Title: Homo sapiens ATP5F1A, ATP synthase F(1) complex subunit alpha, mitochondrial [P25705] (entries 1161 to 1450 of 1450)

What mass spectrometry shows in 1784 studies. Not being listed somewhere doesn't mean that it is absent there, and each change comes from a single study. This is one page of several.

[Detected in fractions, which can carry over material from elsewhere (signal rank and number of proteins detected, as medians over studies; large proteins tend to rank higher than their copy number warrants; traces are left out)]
OVCAR-8 cells, cell surface — rank 130 of 1300 (1 study)
subventricular zone, extracellular matrix — rank 96 of 700 (1 study)
PNT2 cells, membranes — rank 200 of 3000 (1 study)
K562 cells, SMA-resistant membranes — rank 99 of 710 (1 study)
brain, total lysate — rank 120 of 1100 (1 study)
MDS-L cells, nucleus — rank 180 of 2400 (1 study)
MRC-5 cells, extracellular vesicles — rank 110 of 860 (2 studies, 20 to 200)
U2OS cells, SDS-insoluble fraction — rank 120 of 1000 (1 study)
lung fibroblasts, extracellular matrix — rank 110 of 850 (1 study)
prostate cancer cells, culture medium — rank 230 of 3600 (2 studies, 220 to 250)
MDA-MB-231 cells, nucleus — rank 260 of 4600 (1 study)
cingulate gyrus, sarkosyl-insoluble fraction — rank 130 of 1100 (1 study)
Ewing sarcoma xenograft tumors, plasma membrane (Homo sapiens with Mus musculus) — rank 170 of 1800 (1 study)
frontal cortex, sarkosyl-insoluble fraction — rank 150 of 1400 (2 studies, 96 to 210)
HPDE6-C7 cells, cell-derived extracellular matrix — rank 97 of 570 (1 study)
melanoma cells, 60S ribosomal subunits — rank 57 of 200 (1 study)
circulating angiogenic cells, culture medium — rank 140 of 1100 (1 study)
platelets, secretome — rank 180 of 1900 (1 study)
melanoma cells, 80S monosomes — rank 65 of 250 (1 study)
T24 cells, extracellular matrix — rank 120 of 880 (1 study)
PLB-985 cells, extracellular vesicles (Homo sapiens with Aspergillus fumigatus) — rank 170 of 1500 (1 study)
trophectoderm stem cells, extracellular vesicles — rank 200 of 2300 (1 study)
plasma cells, cell surface — rank 260 of 3500 (1 study)
MIA PaCa-2 cells, soluble fraction — rank 190 of 2000 (1 study)
NALM-6 cells, SMA-resistant membranes — rank 100 of 580 (1 study)
frontal cortex, aggregate-depleted supernatant — rank 170 of 1500 (1 study)
PANC-1 cells, cell surface — rank 170 of 1400 (1 study)
ovary, extracellular matrix-enriched fraction — rank 66 of 220 (1 study)
frontal cortex, high-speed pellet — rank 150 of 1100 (1 study)
16HBE14o- cells, microvesicles (Homo sapiens with Mycobacteroides abscessus) — rank 300 of 4500 (1 study)
PLB-985 cells, extracellular vesicles — rank 180 of 1500 (1 study)
vascular smooth muscle cells, extracellular vesicles — rank 290 of 3900 (1 study)
aorta, anion exchange late peak — rank 160 of 1200 (1 study)
MDA-MB-231 cells, extracellular vesicles — rank 210 of 1900 (2 studies, 160 to 260)
lung, soluble fraction — rank 230 of 2300 (1 study)
HEK293F cells, nucleus — rank 340 of 5100 (1 study)
N/TERT keratinocytes, cell surface — rank 260 of 2800 (1 study)
endothelial cells, soluble fraction — rank 110 of 530 (1 study)
aorta, whole extract — rank 170 of 1200 (1 study)
THP-1 macrophages, culture medium — rank 130 of 700 (2 studies, 120 to 150)
aortic valve, extracellular vesicles — rank 150 of 900 (1 study)
HEK293F cells, cytoplasm — rank 380 of 5700 (1 study)
hippocampus, lysis buffer extract — rank 340 of 4300 (1 study)
CD14+ monocytes, cell surface — rank 120 of 500 (1 study)
nasal epithelial cells, mucus — rank 340 of 4000 (1 study)
foreskin fibroblasts, nucleus — rank 360 of 4500 (1 study)
liver, mitochondria — rank 130 of 480 (1 study)
U2OS cells, microtubule-enriched residue — rank 310 of 2800 (1 study)
KU812 cells, RNA-binding proteome — rank 220 of 1400 (1 study)
RT4 cells, amyloid fraction — rank 210 of 1300 (1 study)
lung scaffold, decellularized extracellular matrix — rank 130 of 480 (1 study)
liver, S9 fraction — rank 180 of 850 (1 study)
aorta, heparin cation exchange peak — rank 260 of 1900 (1 study)
HEK293 cells, nucleus — rank 210 of 1200 (1 study)
HEK293T cells, culture medium — rank 240 of 1600 (1 study)
mammary epithelial cells, ribosomes — rank 190 of 880 (1 study)
breast cancer bone metastatic cells, Dact1 condensates — rank 210 of 1100 (1 study)
HEK293 cells, extracellular vesicles — rank 180 of 770 (1 study)
K562 cells, extracellular vesicles — rank 220 of 1200 (1 study)
lung, insoluble fraction — rank 240 of 1400 (1 study)
carotid atherosclerotic plaque, extracellular vesicles — rank 200 of 980 (2 studies, 180 to 220)
breast adipose tissue, extracellular vesicles — rank 320 of 2300 (1 study)
Caco-2 cells, culture medium — rank 300 of 2000 (1 study)
brain microvascular endothelial cells, extracellular vesicles — rank 260 of 1500 (1 study)
HEK293 cells, chromatin — rank 460 of 4500 (1 study)
U2OS cells, chromatin — rank 430 of 3600 (2 studies, 320 to 540)
coronary artery endothelial cells, nucleus — rank 240 of 1200 (1 study)
HepaRG cells, culture medium — rank 180 of 640 (1 study)
HL-60 cells, nucleus — rank 290 of 1600 (2 studies, 260 to 310)
adipocytes, extracellular vesicles — rank 220 of 920 (1 study)
primary hepatocytes, culture medium — rank 230 of 870 (1 study)
RPE1 cells, DNA-protein cross-links — rank 390 of 2200 (1 study)
aorta, anion exchange early peak — rank 280 of 1200 (1 study)
hemodialysis filter membrane eluate, eluate — rank 280 of 1000 (1 study)
Huh7 cells, nucleus — rank 560 of 4200 (1 study)
THP-1 cells, culture medium — rank 390 of 2000 (1 study)
HaCaT cells, culture medium — rank 340 of 1300 (1 study)
A549 cells, late endosomes (Homo sapiens with Influenza A virus) — rank 810 of 7200 (1 study)
HEK293T cells, extracellular vesicles — rank 450 of 2100 (3 studies, 440 to 1200)
colorectal cancer organoids, culture medium — rank 620 of 3700 (1 study)
Brodmann area 39 cortex, sarkosyl-insoluble fraction — rank 360 of 1200 (1 study)
MEG-01 cells, secretome — rank 500 of 2300 (1 study)
MDA-MB-231 cells, cytosol — rank 670 of 4200 (1 study)
A549 cells, early endosomes (Homo sapiens with Influenza A virus) — rank 890 of 7400 (1 study)
pancreatic cancer stem cells, culture medium — rank 390 of 1400 (1 study)
iPSC-derived astrocytes, extracellular vesicles — rank 640 of 3600 (1 study)
3D bone model, culture medium — rank 500 of 2300 (1 study)
primary NK cells, extracellular vesicles — rank 450 of 1700 (1 study)
ascites, extracellular vesicles — rank 430 of 1500 (1 study)
breast fibroblasts, extracellular vesicles — rank 510 of 1900 (1 study)
U937 cells, culture medium — rank 540 of 2100 (1 study)
lung cancer cell lines, culture medium — rank 810 of 4100 (1 study)
pancreatic cancer cell lines, culture medium — rank 710 of 2900 (2 studies, 400 to 1000)
MOLM-14 cells, extracellular vesicles — rank 700 of 2800 (1 study)
iPSC-derived astrocytes, culture medium — rank 770 of 3100 (1 study)
iPSC-derived astrocytes, extracellular vesicles (Homo sapiens with JC polyomavirus) — rank 830 of 3600 (1 study)
cancer-associated fibroblasts, culture medium — rank 910 of 4100 (1 study)
naive pluripotent stem cells, chromatin — rank 1100 of 5600 (1 study)
SH-SY5Y cells, mitochondria — rank 830 of 3000 (1 study)
HUVEC, culture medium — rank 890 of 3100 (1 study)
ASC52telo cells, extracellular vesicles — rank 1100 of 3700 (1 study)
colorectal cancer cell lines, culture medium — rank 1200 of 4100 (1 study)

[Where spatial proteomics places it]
mitochondrion — U2OS cells, Flp-In 293 cells, MRC-5 cells, fibroblasts, liver, HEK293 cells, SGBS adipocytes, THP-1 cells, iNeurons, iPSC-CMs, CFBE41o- cells, A549 cells

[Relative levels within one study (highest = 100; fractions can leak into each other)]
fractions of HEK293 cells: plasma membrane 100, crude membranes 97, whole 80, cytosol 5
hepatocytes 100, Kupffer cells 33, hepatic stellate cells 19, liver sinusoidal endothelial cells 12
RS4;11 cells cell surface 100, EBV B lymphoblastoid cells cell surface 78, SUP-B15 cells cell surface 52, KOPN-8 cells cell surface 40, down to BV-173 cells cell surface 30
HL-60 cells 100, HEL92.1.7 cells 68, THP-1 cells 68, Kasumi-1 cells 67, down to KG-1a cells 32
TT cells 100, KYSE-270 cells 53, COR-L24 cells 32, SU.86.86 cells 28
AsPC-1 cells 100, Hs 766T cells 97, MIA PaCa-2 cells 64, PL45 cells 45
spinal cord 100, cerebellar cortex 73, cerebellar white matter 59, cerebral cortex 44, down to striatum 33
Caco-2 cells membranes 100, SK-BR-3 cells membranes 64, PNT2 cells membranes 33
fractions of trophectoderm stem cells: nanovesicles 100, whole 42, extracellular vesicles 11
PLC/PRF/5 cells 100, HepG2 cells 91, Huh7 cells 70, HuH-1 cells 67, down to PH5CH hepatocytes 42
MIA PaCa-2 cells 100, AsPC-1 cells 76, HPAC cells 52, SW1990 cells 43, down to PANC-1 cells 36
PLC/PRF/5 cells 100, HepG2 cells 91, Huh7 cells 70, HuH-1 cells 67, down to PH5CH cells 42
PANC-1 cells 100, PANC-1 and stellate cell co-culture 76, pancreatic stellate cells 42
OVSAHO cells 100, A2780 cells 63, SK-OV-3 cells 58, IGROV1 cells 55, down to ES-2 cells 35
bone marrow reticulocytes 100, reticulocytes 1, red blood cells 1
MCF10A cells 100, BT-549 cells 32, MDA-MB-231 cells 21
fractions of HEK293T cells: whole 100, REEP5-positive ER membrane vesicles 36, microsomes 30
fractions of HEK293T cells: whole 100, microsomes 31, SEC61b-positive ER membrane vesicles 29
fractions of MDA-MB-231 cells: motile vesicles 100, blebbisomes 37, large extracellular vesicles 33, small extracellular vesicles 1

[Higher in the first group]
adipogenic differentiation (14 days) vs undifferentiated [human bone marrow-derived mesenchymal stromal cells expanded in culture]: 1.8× (n=5)
bone marrow (immature) reticulocytes vs circulating reticulocytes [human bone marrow reticulocytes vs human circulating reticulocytes isolated from peripheral blood]: 88× (n=4)
interferon gamma (600 ng/ml, 48 h) vs DMSO vehicle control [colorectal cancer patient-derived organoid cells expanded in culture]: 1.3× (n=3)
neurons vs neural progenitor cells [cortical neurons differentiated from human induced pluripotent stem cells vs neural progenitor cells differentiated from human induced pluripotent stem cells]: 1.5× (n=6)
cortical organoids (IDMA medium) vs undifferentiated iPSCs [10-week cortical organoids differentiated from human induced pluripotent stem cells vs human induced pluripotent stem cells (UCLiOO017-A-1 line)]: 2.7× (n=3)
cortical organoids (BrainPhys medium) vs undifferentiated iPSCs [10-week cortical organoids differentiated from human induced pluripotent stem cells vs human induced pluripotent stem cells (UCLiOO017-A-1 line)]: 2.9× (n=3)
60 days of differentiation vs undifferentiated stem cells [human neocortex-derived neuroepithelial stem cell cultures]: 2.2× (n=3)
90 days of differentiation vs undifferentiated stem cells [human neocortex-derived neuroepithelial stem cell cultures]: 2.4× (n=3)
120 days of differentiation vs undifferentiated stem cells [human neocortex-derived neuroepithelial stem cell cultures]: 2.8× (n=2)
rosiglitazone vs solvent control [adipocytes differentiated in culture from stromal vascular fraction cells of human subcutaneous adipose tissue]: 2.8× (n=7)
V8 protease (24 h) vs vehicle control [culture medium of human HaCaT keratinocytes]: 1.9× (n=5)
MVO26630 (AEP inhibitor, 24 h) vs untreated [human HEK293 cells]: 1.6× (n=3)
MFN2-FLAG re-expression vs MFN2 knockout [human HEK293 cells]: 1.6× (n=5)
day 12 of HC3X differentiation vs day 0 undifferentiated [human induced pluripotent stem cells undergoing hepatogenic differentiation]: 1.7× (n=4)
day 20 of HC3X differentiation vs day 0 undifferentiated [human induced pluripotent stem cells undergoing hepatogenic differentiation]: 2× (n=4)
MERS-CoV infection (24 h) vs mock [human Huh7 hepatoma cells]: 1.6× (n=3)
replicative senescent vs proliferative, both ATP-supplemented [NP-40-insoluble fraction of human IMR90 lung fibroblasts]: 1.7× (n=4)
induced hepatocytes vs iPSCs, both control [induced hepatocytes differentiated from human iPSCs in culture vs human induced pluripotent stem cells]: 1.6× (n=5)
9 days of differentiation vs undifferentiated iPSCs [human iPSC-derived NGN2-induced glial-free excitatory neurons (igNeurons) differentiated from iPSCs]: 1.8× (n=3)
day 40 neurons vs undifferentiated iPSCs [human iPSC-derived NGN2-induced glial-free excitatory neurons (igNeurons) differentiated from iPSCs]: 3× (n=3)
day 7 of neuronal induction vs undifferentiated iPSCs [human iPSC-derived cells carrying doxycycline-inducible NGN2, cultured feeder-free]: 1.9× (n=3)
day 14 of neuronal induction vs undifferentiated iPSCs [human iPSC-derived cells carrying doxycycline-inducible NGN2, cultured feeder-free]: 2.1× (n=3)
day 60 vs day 5 of maturation, wild type [human iPSC-derived cardiomyocytes]: 7× (n=3)
day 60 vs day 5 of maturation, cTnC D65A mutant [human iPSC-derived cardiomyocytes]: 14× (n=3)
day 7 of neuronal differentiation vs undifferentiated iPSCs [human KOLF2.1J iPSCs differentiated into neurons in culture]: 2.6× (n=5)
day 10 of neuronal differentiation vs undifferentiated iPSCs [human KOLF2.1J iPSCs differentiated into neurons in culture]: 2.2× (n=5)
day 14 of neuronal differentiation vs undifferentiated iPSCs [human KOLF2.1J iPSCs differentiated into neurons in culture]: 2.7× (n=5)
day 21 of neuronal differentiation vs undifferentiated iPSCs [human KOLF2.1J iPSCs differentiated into neurons in culture]: 2.7× (n=5)
day 28 of neuronal differentiation vs undifferentiated iPSCs [human KOLF2.1J iPSCs differentiated into neurons in culture]: 2.2× (n=5)
day 3 vs day 0 of doxycycline-induced NGN3 differentiation [human NGN3-inducible iPSC-derived neurons (NGN3m line) differentiated in culture]: 1.5× (n=3)
day 5 vs day 0 of doxycycline-induced NGN3 differentiation [human NGN3-inducible iPSC-derived neurons (NGN3m line) differentiated in culture]: 3.2× (n=3)
day 5 vs day 3 of doxycycline-induced NGN3 differentiation [human NGN3-inducible iPSC-derived neurons (NGN3m line) differentiated in culture]: 2.1× (n=3)
day 7 of differentiation vs day 0 iPSCs [human Ff-I01 iPSCs differentiated into hepatocyte-like cells in 2D culture]: 1.3× (n=3)
day 13 of differentiation vs day 0 iPSCs [human Ff-I01 iPSCs differentiated into hepatocyte-like cells in 2D culture]: 1.6× (n=3)
day 17 of differentiation vs day 0 iPSCs [human Ff-I01 iPSCs differentiated into hepatocyte-like cells in 2D culture]: 2.5× (n=2)
day 21 of differentiation vs day 0 iPSCs [human Ff-I01 iPSCs differentiated into hepatocyte-like cells in 2D culture]: 1.6× (n=3)
imatinib-resistant ImR vs parental K562, both drug-free [human K562 chronic myeloid leukemia cells and their imatinib-resistant derivative ImR]: 1.7× (n=4)
hypoxia (1% O2, 48 h) vs normoxia at day 20 [iPSC-derived kidney organoids at day 20 of differentiation]: 1.6× (n=4)
differentiation day 1 (24 h) vs proliferating myoblasts (day -1) [immortalized human KM155C25 skeletal muscle satellite cells]: 1.3× (n=3)
differentiation day 2 (48 h) vs proliferating myoblasts (day -1) [immortalized human KM155C25 skeletal muscle satellite cells]: 1.4× (n=3)
differentiation day 3 (72 h) vs proliferating myoblasts (day -1) [immortalized human KM155C25 skeletal muscle satellite cells]: 1.5× (n=3)
differentiation day 4 (96 h) vs proliferating myoblasts (day -1) [immortalized human KM155C25 skeletal muscle satellite cells]: 1.5× (n=3)
hepatocellular carcinoma vs intrahepatic cholangiocarcinoma on normal liver [fresh-frozen tumour tissue from patients with liver or bile duct cancers]: 1.9× (n=6)
LNCaP prostate cancer cells vs benign RWPE-1 cells, both in MEM [human LNCaP prostate cancer cells vs human RWPE-1 benign prostate epithelial cells]: 1.5× (n=3)
tamoxifen-resistant (TAMR) vs parental, both serum-starved and unstimulated [human MCF7 breast cancer cells]: 1.6× (n=3)
radioresistant vs parental (radiosensitive) [human MDA-MB-231 triple-negative breast cancer cells]: 1.6× (n=3)
formalin-fixed paraffin-embedded vs fresh frozen preservation [WHO grade I meningioma tumour tissue from patients]: 1.6× (n=8)
MMP15 siRNA vs control siRNA [conditioned medium of human MIA PaCa-2 cells]: 1.6× (n=3)
E14 (1 µM, 18 h) vs DMSO [human MM.1S multiple myeloma cells]: 2.3× (n=4)
NPC1 knockout vs wild type [human MNT-1 melanoma cells]: 1.7× (n=3)
100 nM crenolanib vs DMSO control [human MOLM-14 acute myeloid leukemia cells]: 1.3× (n=3)
differentiation medium vs proliferation medium [immortalized human skeletal muscle cells (7304.1 line) in differentiation medium vs immortalized human skeletal muscle cells (7304.1 line) in proliferation medium]: 1.7× (n=3)
day 10 vs day 1 of differentiation, with IGF1 [primary human myotubes differentiated in culture from skeletal muscle myoblasts in serum-free medium]: 1.6× (n=4)
SHP099 vs DMSO [conditioned medium of human pancreatic stellate cells]: 2.4× (n=3)
500 nM brequinar (7 days) vs DMSO [human PaTu-8902 pancreatic cancer cells]: 1.4× (n=3)
5 uM brequinar (7 days) vs DMSO [human PaTu-8902 pancreatic cancer cells]: 1.4× (n=3)
5 uM brequinar (24 h) vs DMSO [human PaTu-8988T pancreatic cancer cells]: 1.3× (n=3)
cisplatin-induced drug-resistant cells vs parental [single human PC3 prostate cancer cells]: 3.1× (n=72)
day 18 vs day 0 of neuronal induction, 2D culture [human ReNcell neural stem cells differentiated into neurons]: 1.5× (n=2)
day 8 vs day 0 of neuronal induction, 3D culture [human ReNcell neural stem cells differentiated into neurons]: 1.5× (n=2)
day 18 vs day 0 of neuronal induction, 3D culture [human ReNcell neural stem cells differentiated into neurons]: 1.9× (n=2)
retinoic acid in 10% FBS for 6 days vs undifferentiated [human SH-SY5Y neuroblastoma cells]: 1.7× (n=3)
differentiation for 10 days vs undifferentiated, wild type [human SH-SY5Y neuroblastoma cells]: 1.5× (n=3)
long-term endurance training vs untrained, in men [vastus lateralis skeletal muscle of adult men]: 1.3× (n=9)
long-term endurance training vs untrained, in women [vastus lateralis skeletal muscle of adult women]: 1.4× (n=8)
FB23-2 (8 µM, 24 h) vs DMSO [patient-derived SU-DIPGXIII diffuse midline glioma cells]: 2.3× (n=3)
MVA infection (12 h) vs mock-infected (12 h) [PMA-differentiated human THP-1 macrophages]: 1.4× (n=2)
MVA infection with cytosine arabinoside (12 h) vs mock-infected (12 h) [PMA-differentiated human THP-1 macrophages]: 1.4× (n=2)
PMA-differentiated M0 macrophages vs undifferentiated THP-1 monocytes [PMA-differentiated human THP-1 macrophages vs human THP-1 cells]: 2.7× (n=3)
recipients 4 weeks after transplantation vs donors before transplantation [urine of people in living kidney transplantation]: 3.1× (n=23)
reconditioning with whole blood vs decellularized [tissue-engineered human veins]: 4.7× (n=15)
TA shRNA knockdown vs wild type (10 days) [human WaGa Merkel cell carcinoma cells]: 1.5× (n=3)

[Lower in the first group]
TGS1 knockdown vs control shRNA [human acute myeloid leukaemia cells]: 1.8× (n=3)
EBV infection (4 days) vs uninfected [primary B cells isolated from human peripheral blood and cultured]: 1.4× (n=3)
EBV infection (7 days) vs uninfected [primary B cells isolated from human peripheral blood and cultured]: 1.5× (n=3)
EBV infection (14 days) vs uninfected [primary B cells isolated from human peripheral blood and cultured]: 1.3× (n=3)
BT-549 triple-negative breast cancer cells vs non-tumorigenic MCF-10A cells [human BT-549 breast cancer cells vs human MCF-10A breast epithelial cells]: 3.1× (n=9)
hESC-macrophage engraftment vs no macrophages, day 3 [engineered cardiac microtissues from human embryonic stem cell-derived cardiomyocytes and fibroblasts]: 1.8× (n=7)
complicated lesion vs atheromatous plaque [human carotid artery tissue]: quantified only in Atheroma (n=5)
colon tumour vs non-tumour mucosa [extracellular vesicles isolated from the interstitium of human colon tissue]: 1.8× (n=10)
primary colorectal cancer tumour vs normal colon tissue [formalin-fixed paraffin-embedded tissue from colorectal cancer patients]: 1.6× (n=16)
colorectal cancer tumor vs adjacent normal tissue [colon tissue from colorectal cancer patients]: 1.6× (n=45)
colorectal cancer vs adenoma [colorectal carcinoma tissue vs colorectal adenoma tissue]: 2× (n=30)
colorectal adenocarcinoma vs matched benign colonic mucosa [colorectal adenocarcinoma tissue of colorectal cancer patients vs colonic mucosa of colorectal cancer patients]: 1.6× (n=15)
L37AY40A mutant anastellin (30 µM, 24 h) vs untreated [conditioned basal media from primary human coronary artery smooth muscle cells]: quantified only in control (n=3)
Alzheimer's disease (Braak 4-6) vs non-demented controls (Braak 0-3) [frontal cortex tissue homogenates from human donors]: 1.6× (n=30)
MFN2 knockout vs wild type [human HEK293 cells]: 1.7× (n=5)
ATP5F1B knockout vs wild type [human HEK293 cells]: 33× (n=3)
ATPAF1, ATPAF2 and FMC1 triple knockout vs wild type [mitoplasts from human HEK293 cells]: 5.1× (n=2)
additional ATPAF2 deletion vs no further deletion [mitoplasts from HEK293 cells lacking ATP synthase subunit c and OSCP]: 14× (n=2)
additional ATPAF1 and ATPAF2 deletion vs no further deletion [mitoplasts from HEK293 cells lacking ATP synthase subunit c and OSCP]: 10× (n=2)
cysteine-free medium vs complete medium (24 h) [human HEK293T cells]: 1.5× (n=4)
MLN4924 vs DMSO in complete medium [human HEK293T cells]: 1.8× (n=4)
MLN4924 vs DMSO in cysteine-free medium [human HEK293T cells]: 1.9× (n=4)
HNF4A DNA-binding domain deletion vs wild type, at day 9 [hepatic progenitor cells (day 9 of differentiation) derived from human embryonic stem cells]: 1.9× (n=4)
HNF4A DNA-binding domain deletion vs wild type, at day 16 [immature hepatocytes (day 16 of differentiation) derived from human embryonic stem cells]: 2.3× (n=4)
25 µM mitragynine (24 h) vs DMSO vehicle [human HT-29 colorectal adenocarcinoma cells]: 1.7× (n=5)
50 µM mitragynine (24 h) vs DMSO vehicle [human HT-29 colorectal adenocarcinoma cells]: 1.6× (n=5)
chronic BRAF-inhibitor resistant vs parental, both DMSO-treated [human K029A melanoma cells]: 1.8× (n=3)
MYLIP knockdown vs non-targeting control [lysosomes isolated by Lyso-IP from human K562 CRISPRi cells (total lysosomal extract)]: 1.4× (n=3)
TGF-β1 (72 h) vs untreated [culture medium of human kidney PDGFRβ+ mesenchymal cells]: 1.7× (n=3)
hepatocellular carcinoma tumor vs adjacent non-tumor tissue [liver tissue from patients with hepatocellular carcinoma]: 1.9× (n=124)
lymphocyte-rich hepatocellular carcinoma vs adjacent normal tissue [formalin-fixed paraffin-embedded liver tissue from patients with hepatocellular carcinoma]: 1.8× (n=13)
severe alcohol-related hepatitis vs healthy liver [RIPA-soluble protein fraction of human liver tissue]: 1.6× (n=11)
severe alcohol-related hepatitis vs healthy liver [RIPA-insoluble protein fraction of human liver tissue]: 1.7× (n=11)
severe alcohol-related hepatitis vs alcohol-related cirrhosis [RIPA-insoluble protein fraction of human liver tissue]: 1.8× (n=11)
lung adenocarcinoma vs matched adjacent normal lung [surgically resected lung tissue from lung adenocarcinoma patients]: 2.3× (n=22)
CL1-5 cell line vs CL1-0 cell line [membrane proteins from human lung adenocarcinoma cell lines]: 2.4× (n=3)
TR-57 (150 nM, 48 h) vs DMSO vehicle [human MDA-MB-231 triple-negative breast cancer cells]: 2.5× (n=11)
MDA-MB-231 triple-negative breast cancer cells vs non-tumorigenic MCF-10A cells [human MDA-MB-231 breast cancer cells vs human MCF-10A breast epithelial cells]: 4.7× (n=9)
100 nM crenolanib vs DMSO control [extracellular vesicles secreted by human MOLM-14 acute myeloid leukemia cells]: 1.6× (n=3)
10 nM crenolanib plus 50 nM HPI-1 vs DMSO control [extracellular vesicles secreted by human MOLM-14 acute myeloid leukemia cells]: 1.5× (n=3)
48 h after enzymatic dissociation vs undissociated monolayer [human induced pluripotent stem cell-derived retinal pigment epithelium monolayers]: 1.4× (n=3)
keloid scar vs adjacent normal skin [normal skin tissue adjacent to keloid scars from patients]: 1.9× (n=6)
periprosthetic joint infection vs non-infectious arthroplasty failure [sonicate fluid from arthroplasty components removed at revision surgery from people]: 2.6× (n=24)
TNF plus Smac mimetic (7 h) vs untreated [culture supernatant of human U937 cells]: 2.4× (n=4)
TNF plus Smac mimetic plus IDN-6556 (7 h) vs untreated [culture supernatant of human U937 cells]: 4.4× (n=4)

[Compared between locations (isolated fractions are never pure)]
adipocyte-fraction EVs vs stromal vascular fraction EVs [Homo sapiens extracellular vesicles]: 4.1× higher (n=11)
primary adipocytes vs stromal vascular fraction [Homo sapiens]: 1.6× higher (n=7)
anion exchange early peak vs protein extract [guanidine-HCl extracts of thoracic aortic aneurysm tissue from patients]: 1.8× lower (n=3)
anion exchange late peak vs early peak [guanidine-HCl extracts of thoracic aortic aneurysm tissue from patients]: 2× higher (n=3)
density fraction 7 (mitochondria-enriched EVs) vs fraction 4 (endo-lysosomal-enriched EVs) [extracellular vesicles isolated by density gradient from postmortem brain tissue of individuals with Alzheimer's disease]: 6× higher (n=8)
density fraction 8 vs fraction 1 [extracellular vesicles isolated by density gradient from postmortem brain tissue of individuals with Alzheimer's disease]: 29× higher (n=5)
CAF secretome vs colorectal cancer cell secretome [Homo sapiens culture medium]: 1.3× higher (n=9)
membrane/organelle fraction vs cytosol, resting cells [Homo sapiens CD4+ T cells]: 2.4× higher (n=3)
artery vs adjacent parenchyma, non-demented control [Homo sapiens]: 1.9× lower (n=4)
DCX-YFP high vs DCX-YFP negative cells, time point 1 [FACS-sorted cells from human cerebral organoids carrying a DCX-YFP reporter]: 1.6× higher (n=3)
nucleus vs cytoplasm in mock-infected cells [Homo sapiens cultured cells]: 3.8× lower (n=4)
cultured fibroblasts vs cultured keratinocytes [Homo sapiens]: 2.1× lower (n=5)
exomeres vs extracellular vesicle pellet, 2D culture [conditioned medium of human DiFi colorectal cancer cells]: 3.7× lower (n=3)
supermeres vs extracellular vesicle pellet, 2D culture [conditioned medium of human DiFi colorectal cancer cells]: quantified only in EV pellet 2D (n=3)
nuclear vs cytoplasmic fraction, mock-infected [Homo sapiens foreskin fibroblasts]: 4.5× lower (n=3)
cytosol vs whole cell lysate [Homo sapiens HEK293 cells]: 14× lower (n=3)
microsomes vs cell lysate [human HEK293T cells expressing cleavable epitope-tagged REEP5]: 3.2× lower (n=3)
microsomes vs cell lysate [human HEK293T cells expressing cleavable epitope-tagged SEC61b]: 3.3× lower (n=3)
hepatic stellate cells vs hepatocytes [Homo sapiens]: 3.9× lower (n=3)
HepG2 cells vs PH5CH hepatocytes [Homo sapiens]: 2.1× higher (n=3)
HT-29 cells vs iPSCs [Homo sapiens]: 1.3× lower (n=3)
30,000 g pellet vs 10,000 g pellet [extracellular vesicles from conditioned medium of human Jurkat cells]: 2.5× lower (n=3)
100,000 g pellet vs 10,000 g pellet [extracellular vesicles from conditioned medium of human Jurkat cells]: 9× lower (n=3)
KURAMOCHI vs OVSAHO cells [Homo sapiens]: 2.1× lower (n=6)
liver sinusoidal endothelial cells vs hepatocytes [Homo sapiens]: 7.9× lower (n=3)
MoVes vs small EVs [extracellular vesicles from human MDA-MB-231 breast cancer cells]: 130× higher (n=3)
extracellular vesicle fraction vs soluble factor fraction [serum-free conditioned medium of human MRC5 lung fibroblasts]: 6.1× higher (n=5)
hSYN1::dTomato+ neurons vs SOX2::EGFP+ progenitors at day 40 [Homo sapiens]: 1.3× higher (n=3)
hSYN1::dTomato+ neurons vs SOX2::EGFP+ progenitors at day 60 [Homo sapiens]: 1.4× higher (n=3)
hSYN1::dTomato+ neurons vs SOX2::EGFP+ progenitors at day 90 [Homo sapiens]: 1.5× higher (n=3)
large EVs vs small EVs, both from non-demented controls [Homo sapiens prefrontal cortex]: 29× higher (n=3, technical repeats)
skull vs pelvis [Homo sapiens]: 1.8× higher (n=15)
spinal cord vs cerebral cortex [formalin-fixed paraffin-embedded mid-gestation human fetal brain tissue (14-16 gestational weeks)]: 1.8× higher (n=6)
subacromial bursa vs supraspinatus tendon [Homo sapiens]: 1.5× higher (n=7)
large extracellular vesicles vs cell lysate [human SW480 colorectal cancer cells]: 130× lower (n=3)
small membrane-bound remnants vs cell lysate [human SW480 colorectal cancer cells]: 8.2× lower (n=3)
large extracellular vesicles vs cell lysate [human SW620 colorectal cancer cells]: 240× lower (n=3)
small membrane-bound remnants vs cell lysate [human SW620 colorectal cancer cells]: 7.4× lower (n=3)
extruded nanovesicles vs whole cell lysate [Homo sapiens trophectoderm stem cells]: 1.8× higher (n=5)
extracellular vesicles vs whole cell lysate [Homo sapiens trophectoderm stem cells]: 3.6× lower (n=6)
type 2 vs type 1 fibres, before training [Homo sapiens]: 1.7× lower (n=4)
white matter vs cortex in control brain [laser-microdissected formalin-fixed post-mortem human brain tissue]: 2.3× lower (n=3)

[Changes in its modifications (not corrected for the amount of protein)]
K167 GlyGly(K) remnant of ubiquitin and ISG15 conjugation (P25705): ISG15 knockdown vs control [lipid droplets isolated from oleic acid-treated, Mycobacterium tuberculosis-infected human THP-1 macrophages]: 2.8× lower (n=3)
K175 acetylation (P25705): KANSL2 knockout vs wild type [human JJN3 multiple myeloma cells]: 1.3× lower (n=4)
K230 GlyGly(K) remnant of ubiquitin and ISG15 conjugation (P25705): ISG15 knockdown vs control [lipid droplets isolated from oleic acid-treated, Mycobacterium tuberculosis-infected human THP-1 macrophages]: 2.3× lower (n=3)
K261 GlyGly(K) remnant of ubiquitin and ISG15 conjugation (P25705): ISG15 knockdown vs control [lipid droplets isolated from oleic acid-treated, Mycobacterium tuberculosis-infected human THP-1 macrophages]: 2.5× lower (n=3)
K305 GlyGly(K) remnant of ubiquitin and ISG15 conjugation (P25705): ISG15 knockdown vs control [lipid droplets isolated from oleic acid-treated, Mycobacterium tuberculosis-infected human THP-1 macrophages]: 2× lower (n=3)
K427 GlyGly(K) remnant of ubiquitin and ISG15 conjugation (P25705): ISG15 knockdown vs control [lipid droplets isolated from oleic acid-treated, Mycobacterium tuberculosis-infected human THP-1 macrophages]: 2.9× lower (n=3)
S53 phosphorylation (P25705): 10% serum (10 min) vs untreated [human cardiac myocytes (HCM) in culture]: 40× lower (n=4)
S76 phosphorylation (P25705): Salmonella infection (30 min) vs uninfected [human HCT116 cells]: 1.7× higher (n=3)
S76 phosphorylation (P25705): Salmonella infection (2 h) vs uninfected [human HCT116 cells]: 1.7× higher (n=3)